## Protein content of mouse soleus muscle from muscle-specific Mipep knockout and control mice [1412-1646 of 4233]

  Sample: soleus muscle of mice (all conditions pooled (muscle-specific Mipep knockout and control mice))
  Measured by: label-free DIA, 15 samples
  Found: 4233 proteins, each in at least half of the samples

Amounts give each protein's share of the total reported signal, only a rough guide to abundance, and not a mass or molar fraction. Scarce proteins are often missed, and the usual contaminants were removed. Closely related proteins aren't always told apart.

| Gene | Description | Abundance (ppm) | Seen in |
| --- | --- | --- | --- |
| Dcakd | Dephospho-CoA kinase domain-containing protein | 41 | 15/15 |
| Nmt1 | Glycylpeptide N-tetradecanoyltransferase 1 | 41 | 15/15 |
| Cacybp | Calcyclin-binding protein | 40 | 15/15 |
| Ddx39b | Spliceosome RNA helicase Ddx39b | 40 | 15/15 |
| Dffa | DNA fragmentation factor subunit alpha | 40 | 15/15 |
| Cryz | Quinone oxidoreductase | 40 | 15/15 |
| Ptcd3 | Small ribosomal subunit protein mS39 | 40 | 15/15 |
| Rida | 2-iminobutanoate/2-iminopropanoate deaminase | 40 | 15/15 |
| Eif3b | Eukaryotic translation initiation factor 3 subunit B | 40 | 15/15 |
| Gfm2 | Ribosome-releasing factor 2, mitochondrial | 40 | 15/15 |
| Pacsin2 | Protein kinase C and casein kinase substrate in neurons protein 2 | 40 | 15/15 |
| Nup62 | Nuclear pore glycoprotein p62 | 40 | 15/15 |
| Cops3 | COP9 signalosome complex subunit 3 | 40 | 15/15 |
| Eif2s2 | Eukaryotic translation initiation factor 2 subunit 2 | 40 | 15/15 |
| Diablo | Diablo IAP-binding mitochondrial protein | 40 | 15/15 |
| Mrps6 | Small ribosomal subunit protein bS6m | 40 | 15/15 |
| Rab5a | Ras-related protein Rab-5A | 40 | 15/15 |
| Igf2r | Cation-independent mannose-6-phosphate receptor | 40 | 15/15 |
| Pnpt1 | Polyribonucleotide nucleotidyltransferase 1, mitochondrial | 40 | 15/15 |
| Txndc5 | Thioredoxin domain-containing protein 5 | 39 | 15/15 |
| Nsf | Vesicle-fusing ATPase | 39 | 15/15 |
| Mix23 | Protein MIX23 | 39 | 15/15 |
| Spag9 | C-Jun-amino-terminal kinase-interacting protein 4 | 39 | 15/15 |
| Chmp5 | Charged multivesicular body protein 5 | 39 | 15/15 |
| Get3 | ATPase GET3 | 39 | 15/15 |
| Mfge8 | Lactadherin | 39 | 15/15 |
| Thop1 | Thimet oligopeptidase | 39 | 15/15 |
| Ctbp1 | C-terminal-binding protein 1 | 39 | 15/15 |
| Poldip2 | Polymerase delta-interacting protein 2 | 39 | 15/15 |
| Dguok | Deoxyguanosine kinase, mitochondrial | 39 | 15/15 |
| Sub1 | Activated RNA polymerase II transcriptional coactivator p15 | 39 | 15/15 |
| Atxn2l | Ataxin-2-like protein | 39 | 15/15 |
| Inmt | Indolethylamine N-methyltransferase | 39 | 15/15 |
| Mbnl2/Mbnl1 | Muscleblind-like protein 2 | 39 | 15/15 |
| Usp4 | Ubiquitin carboxyl-terminal hydrolase 4 | 39 | 15/15 |
| Fahd2a | Oxaloacetate tautomerase Fahd2a, mitochondrial | 39 | 15/15 |
| Limch1 | LIM and calponin homology domains-containing protein 1 | 39 | 15/15 |
| Cluh | Clustered mitochondria protein homolog | 39 | 15/15 |
| Nudt8 | Mitochondrial coenzyme A diphosphatase NUDT8 | 38 | 15/15 |
| Sugt1 | Protein SGT1 homolog | 38 | 15/15 |
| Eif3j1 | Eukaryotic translation initiation factor 3 subunit J-A | 38 | 15/15 |
| Dpep1 | Dipeptidase 1 | 38 | 15/15 |
| Lamtor1 | Ragulator complex protein LAMTOR1 | 38 | 15/15 |
| Nln | Neurolysin, mitochondrial | 38 | 15/15 |
| Gstm7 | Glutathione S-transferase Mu 7 | 38 | 15/15 |
| Nono | Non-POU domain-containing octamer-binding protein | 38 | 15/15 |
| Akap1 | A-kinase anchor protein 1, mitochondrial | 38 | 15/15 |
| Armc1 | Armadillo repeat-containing protein 1 | 38 | 15/15 |
| Cpped1 | Serine/threonine-protein phosphatase CPPED1 | 38 | 15/15 |
| Hist2h2aa1/H2ac15 | Histone H2A type 2-A | 38 | 15/15 |
| Adck1 | AarF domain-containing protein kinase 1 | 38 | 15/15 |
| Pitpna | Phosphatidylinositol transfer protein alpha isoform | 38 | 15/15 |
| Usp47 | Ubiquitin carboxyl-terminal hydrolase 47 | 38 | 15/15 |
| Ap2a2 | AP-2 complex subunit alpha-2 | 38 | 15/15 |
| Clic4 | Chloride intracellular channel protein 4 | 38 | 15/15 |
| Coro1c | Coronin-1C | 38 | 15/15 |
| Mcee | Methylmalonyl-CoA epimerase, mitochondrial | 38 | 15/15 |
| Hnrnpf | Heterogeneous nuclear ribonucleoprotein F | 38 | 15/15 |
| Itih2 | Inter-alpha-trypsin inhibitor heavy chain H2 | 38 | 15/15 |
| Pdxk | Pyridoxal kinase | 38 | 15/15 |
| Myl9 | Myosin regulatory light polypeptide 9 | 38 | 15/15 |
| Clic1 | Chloride intracellular channel protein 1 | 38 | 15/15 |
| Txn2 | Thioredoxin, mitochondrial | 38 | 15/15 |
| Pepd | Xaa-Pro dipeptidase | 38 | 15/15 |
| Gnai1/Gnai2/Gnai3 | Guanine nucleotide-binding protein G(i) subunit alpha-1 | 38 | 15/15 |
| Mtm1 | Myotubularin | 37 | 15/15 |
| Lrrc59 | Leucine-rich repeat-containing protein 59 | 37 | 15/15 |
| Flnb | Filamin-B | 37 | 15/15 |
| Vps37c | Vacuolar protein sorting-associated protein 37C | 37 | 15/15 |
| Epb41l2 | Band 4.1-like protein 2 | 37 | 15/15 |
| Hnrnpdl | Heterogeneous nuclear ribonucleoprotein D-like | 37 | 15/15 |
| Apmap | Adipocyte plasma membrane-associated protein | 37 | 15/15 |
| Pter | N-acetyltaurine hydrolase | 37 | 15/15 |
| Capn3 | Calpain-3 | 37 | 15/15 |
| Cyb5b | Cytochrome b5 type B | 37 | 15/15 |
| Adhfe1 | Hydroxyacid-oxoacid transhydrogenase, mitochondrial | 37 | 15/15 |
| Lancl1 | Glutathione S-transferase LANCL1 | 37 | 15/15 |
| Clec3b | Tetranectin | 37 | 15/15 |
| Sec31a | Protein transport protein Sec31A | 37 | 15/15 |
| Akr1e2 | 1,5-anhydro-D-fructose reductase | 37 | 15/15 |
| Hprt1 | Hypoxanthine-guanine phosphoribosyltransferase | 36 | 15/15 |
| Nptn | Neuroplastin | 36 | 15/15 |
| Abhd14b | Putative protein-lysine deacylase ABHD14B | 36 | 15/15 |
| Fbl | rRNA 2'-O-methyltransferase fibrillarin | 36 | 15/15 |
| Dusp29 | Dual specificity phosphatase 29 | 36 | 15/15 |
| Tmed5 | Transmembrane emp24 domain-containing protein 5 | 36 | 15/15 |
| Nherf2 | Na(+)/H(+) exchange regulatory cofactor NHE-RF2 | 36 | 15/15 |
| Camk2a | Calcium/calmodulin-dependent protein kinase type II subunit alpha | 36 | 15/15 |
| Eif3g | Eukaryotic translation initiation factor 3 subunit G | 36 | 15/15 |
| Tma7 | Translation machinery-associated protein 7 | 36 | 15/15 |
| Stx7 | Syntaxin-7 | 36 | 15/15 |
| Eif3f | Eukaryotic translation initiation factor 3 subunit F | 36 | 15/15 |
| Cspg4 | Chondroitin sulfate proteoglycan 4 | 36 | 15/15 |
| Camk2g | Calcium/calmodulin-dependent protein kinase type II subunit gamma | 36 | 15/15 |
| Marcks | Myristoylated alanine-rich C-kinase substrate | 36 | 15/15 |
| Hrg | Histidine-rich glycoprotein | 36 | 15/15 |
| Comt | Catechol O-methyltransferase | 36 | 15/15 |
| Tango2 | Transport and Golgi organization 2 homolog | 36 | 15/15 |
| Iba57 | Iron-sulfur cluster assembly factor IBA57, mitochondrial | 36 | 15/15 |
| Serpinb1a | Leukocyte elastase inhibitor A | 36 | 15/15 |
| Cst3 | Cystatin-C | 36 | 15/15 |
| Trip10 | Cdc42-interacting protein 4 | 36 | 15/15 |
| Mrps28 | Small ribosomal subunit protein bS1m | 36 | 15/15 |
| Atl2 | Atlastin-2 | 36 | 15/15 |
| Acy1 | Aminoacylase-1 | 36 | 15/15 |
| Coq5 | 2-methoxy-6-polyprenyl-1,4-benzoquinol methylase, mitochondrial | 36 | 15/15 |
| Afg2a | ATPase family gene 2 protein homolog A | 36 | 15/15 |
| Cdnf | Cerebral dopamine neurotrophic factor | 36 | 15/15 |
| Acacb | Acetyl-CoA carboxylase 2 | 36 | 15/15 |
| Reep5 | Receptor expression-enhancing protein 5 | 36 | 15/15 |
| Sar1a | Small COPII coat GTPase SAR1A | 36 | 15/15 |
| Mrps23 | Small ribosomal subunit protein mS23 | 36 | 15/15 |
| Hspa1a | Heat shock 70 kDa protein 1A | 36 | 15/15 |
| Ap1b1/Ap2b1 | AP-1 complex subunit beta-1 | 35 | 15/15 |
| Srrm2 | Serine/arginine repetitive matrix protein 2 | 35 | 15/15 |
| Farsa | Phenylalanine--tRNA ligase alpha subunit | 35 | 15/15 |
| Mfap4 | Microfibril-associated glycoprotein 4 | 35 | 15/15 |
| Copz1 | Coatomer subunit zeta-1 | 35 | 15/15 |
| Gsk3b | Glycogen synthase kinase-3 beta | 35 | 15/15 |
| Gspt1 | Eukaryotic peptide chain release factor GTP-binding subunit ERF3A | 35 | 15/15 |
| Cnbp | CCHC-type zinc finger nucleic acid binding protein | 35 | 15/15 |
| Tomm70 | Mitochondrial import receptor subunit TOM70 | 35 | 15/15 |
| Mecp2 | Methyl-CpG-binding protein 2 | 35 | 15/15 |
| Elavl1 | ELAV-like protein 1 | 35 | 15/15 |
| Nudt2 | Bis(5'-nucleosyl)-tetraphosphatase [asymmetrical] | 35 | 15/15 |
| Dusp3 | Dual specificity protein phosphatase 3 | 35 | 15/15 |
| Sspn | Sarcospan | 35 | 15/15 |
| Sacm1l | Phosphatidylinositol-3-phosphatase SAC1 | 35 | 15/15 |
| Nap1l1 | Nucleosome assembly protein 1-like 1 | 35 | 15/15 |
| Smtnl2 | Smoothelin-like protein 2 | 35 | 15/15 |
| Lsm8 | U6 snRNA-associated Sm-like protein LSm8 | 35 | 15/15 |
| Slc16a1 | Monocarboxylate transporter 1 | 35 | 15/15 |
| Tomm40 | Mitochondrial import receptor subunit TOM40 homolog | 35 | 15/15 |
| Atp6v1e1 | V-type proton ATPase subunit E 1 | 35 | 15/15 |
| Adprh | ADP-ribosylhydrolase ARH1 | 34 | 15/15 |
| Dync1i2 | Cytoplasmic dynein 1 intermediate chain 2 | 34 | 15/15 |
| Sfxn3 | Sideroflexin-3 | 34 | 15/15 |
| Cnpy2 | Protein canopy homolog 2 | 34 | 15/15 |
| Cutc | Copper homeostasis protein cutC homolog | 34 | 15/15 |
| Arcn1 | Coatomer subunit delta | 34 | 15/15 |
| Cd34 | Hematopoietic progenitor cell antigen CD34 | 34 | 15/15 |
| Acp6 | Lysophosphatidic acid phosphatase type 6 | 34 | 15/15 |
| Ndufaf2 | NADH dehydrogenase [ubiquinone] 1 alpha subcomplex assembly factor 2 | 34 | 15/15 |
| Gnb2 | Guanine nucleotide-binding protein G(I)/G(S)/G(T) subunit beta-2 | 34 | 15/15 |
| Tinagl1 | Tubulointerstitial nephritis antigen-like | 34 | 15/15 |
| Clic5 | Chloride intracellular channel protein 5 | 34 | 15/15 |
| Erp29 | Endoplasmic reticulum resident protein 29 | 34 | 15/15 |
| Mt-Cyb | Cytochrome b | 34 | 15/15 |
| Iscu | Iron-sulfur cluster assembly enzyme ISCU | 34 | 15/15 |
| Lrpap1 | Alpha-2-macroglobulin receptor-associated protein | 34 | 15/15 |
| Mapre2 | Microtubule-associated protein RP/EB family member 2 | 34 | 15/15 |
| Mmab | Corrinoid adenosyltransferase MMAB | 34 | 15/15 |
| Cand1 | Cullin-associated NEDD8-dissociated protein 1 | 34 | 15/15 |
| Snx3 | Sorting nexin-3 | 34 | 15/15 |
| Myo9b | Unconventional myosin-IXb | 34 | 15/15 |
| Gstt1 | Glutathione S-transferase theta-1 | 34 | 15/15 |
| Akap12 | A-kinase anchor protein 12 | 34 | 15/15 |
| Rpn2 | Dolichyl-diphosphooligosaccharide--protein glycosyltransferase subunit 2 | 33 | 15/15 |
| Ostf1 | Osteoclast-stimulating factor 1 | 33 | 15/15 |
| Col11a1 | Collagen alpha-1(XI) chain | 33 | 15/15 |
| Ndufaf3 | NADH dehydrogenase [ubiquinone] 1 alpha subcomplex assembly factor 3 | 33 | 15/15 |
| Picalm | Phosphatidylinositol-binding clathrin assembly protein | 33 | 15/15 |
| Samhd1 | Deoxynucleoside triphosphate triphosphohydrolase SAMHD1 | 33 | 15/15 |
| Crkl | Crk-like protein | 33 | 15/15 |
| Lgals3 | Galectin-3 | 33 | 15/15 |
| Hdac1/Hdac2 | Histone deacetylase 1 | 33 | 15/15 |
| Snrpd1 | Small nuclear ribonucleoprotein Sm D1 | 33 | 15/15 |
| Pgam5 | Serine/threonine-protein phosphatase PGAM5, mitochondrial | 33 | 15/15 |
| Hmgb2 | High mobility group protein B2 | 33 | 15/15 |
| Tardbp | TAR DNA-binding protein 43 | 33 | 15/15 |
| Mfn1 | Mitofusin-1 | 33 | 15/15 |
| Mapk3 | Mitogen-activated protein kinase 3 | 33 | 15/15 |
| Sgta | Small glutamine-rich tetratricopeptide repeat-containing protein alpha | 33 | 15/15 |
| Edf1 | Endothelial differentiation-related factor 1 | 33 | 15/15 |
| Caprin1 | Caprin-1 | 33 | 15/15 |
| Uso1 | General vesicular transport factor p115 | 33 | 15/15 |
| Mrpl17 | Large ribosomal subunit protein bL17m | 32 | 15/15 |
| Add3 | Gamma-adducin | 32 | 15/15 |
| Mrps22 | Small ribosomal subunit protein mS22 | 32 | 15/15 |
| Gsk3a/Gsk3b | Glycogen synthase kinase-3 alpha | 32 | 15/15 |
| Uap1l1 | UDP-N-acetylhexosamine pyrophosphorylase-like protein 1 | 32 | 15/15 |
| Vps36 | Vacuolar protein-sorting-associated protein 36 | 32 | 15/15 |
| U2af2 | Splicing factor U2AF 65 kDa subunit | 32 | 15/15 |
| Sypl1 | Synaptophysin-like protein 1 | 32 | 15/15 |
| Etf1 | Eukaryotic peptide chain release factor subunit 1 | 32 | 15/15 |
| Cotl1 | Coactosin-like protein | 32 | 15/15 |
| Mrpl45 | Large ribosomal subunit protein mL45 | 32 | 15/15 |
| Rtn3 | Reticulon-3 | 32 | 15/15 |
| Yars2 | Tyrosine--tRNA ligase, mitochondrial | 32 | 15/15 |
| Cfh | Complement factor H | 32 | 15/15 |
| Ube2d1 | Ubiquitin-conjugating enzyme E2 D1 | 32 | 15/15 |
| F2 | Prothrombin | 32 | 15/15 |
| Dnm2 | Dynamin-2 | 32 | 15/15 |
| Add1 | Alpha-adducin | 32 | 15/15 |
| Strn3 | Striatin-3 | 32 | 15/15 |
| Timm17b | Mitochondrial import inner membrane translocase subunit Tim17-B | 32 | 15/15 |
| Plaa | Phospholipase A-2-activating protein | 32 | 15/15 |
| Emc7 | Endoplasmic reticulum membrane protein complex subunit 7 | 32 | 15/15 |
| Iars1 | Isoleucine--tRNA ligase, cytoplasmic | 32 | 15/15 |
| Arfgap2 | ADP-ribosylation factor GTPase-activating protein 2 | 32 | 15/15 |
| Manf | Mesencephalic astrocyte-derived neurotrophic factor | 32 | 15/15 |
| Fxyd6 | FXYD domain-containing ion transport regulator 6 | 32 | 15/15 |
| Cops2 | COP9 signalosome complex subunit 2 | 32 | 15/15 |
| Gss | Glutathione synthetase | 32 | 15/15 |
| Acly | ATP-citrate synthase | 32 | 15/15 |
| Sdf2 | Stromal cell-derived factor 2 | 31 | 15/15 |
| Cmc2 | COX assembly mitochondrial protein 2 homolog | 31 | 15/15 |
| Atp6v1c1 | V-type proton ATPase subunit C 1 | 31 | 15/15 |
| Vtn | Vitronectin | 31 | 15/15 |
| Eif3c | Eukaryotic translation initiation factor 3 subunit C | 31 | 15/15 |
| Niban1 | Protein Niban 1 | 31 | 15/15 |
| Nudc | Nuclear migration protein nudC | 31 | 15/15 |
| Svil | Supervillin | 31 | 15/15 |
| Dpysl3 | Dihydropyrimidinase-related protein 3 | 31 | 15/15 |
| Klhl31 | Kelch-like protein 31 | 31 | 15/15 |
| Snx2 | Sorting nexin-2 | 31 | 15/15 |
| Lrrc47 | Leucine-rich repeat-containing protein 47 | 31 | 15/15 |
| Bckdhb | 2-oxoisovalerate dehydrogenase subunit beta, mitochondrial | 31 | 15/15 |
| Tmem43 | Transmembrane protein 43 | 31 | 15/15 |
| Nmnat3 | Nicotinamide/nicotinic acid mononucleotide adenylyltransferase 3 | 31 | 15/15 |
| Palld | Palladin | 31 | 15/15 |
| Pecam1 | Platelet endothelial cell adhesion molecule | 31 | 15/15 |
| Tomm20 | Mitochondrial import receptor subunit TOM20 homolog | 31 | 8/15 |
| Mesd | LRP chaperone MESD | 31 | 15/15 |
| Hnrnpul2 | Heterogeneous nuclear ribonucleoprotein U-like protein 2 | 31 | 15/15 |
| Dtna | Dystrobrevin alpha | 31 | 15/15 |
| Aarsd1 | Alanyl-tRNA editing protein Aarsd1 | 31 | 15/15 |
| Cap1 | Adenylyl cyclase-associated protein 1 | 31 | 15/15 |
| Ptrh2 | Peptidyl-tRNA hydrolase 2, mitochondrial | 31 | 15/15 |
| Xdh | Xanthine dehydrogenase/oxidase | 31 | 15/15 |
| Copb1 | Coatomer subunit beta | 31 | 15/15 |
| Abcb1a | ATP-dependent translocase ABCB1 | 31 | 15/15 |
| Scly | Selenocysteine lyase | 31 | 14/15 |
| Impa2 | Inositol monophosphatase 2 | 31 | 15/15 |
| Mrps31 | Small ribosomal subunit protein mS31 | 31 | 15/15 |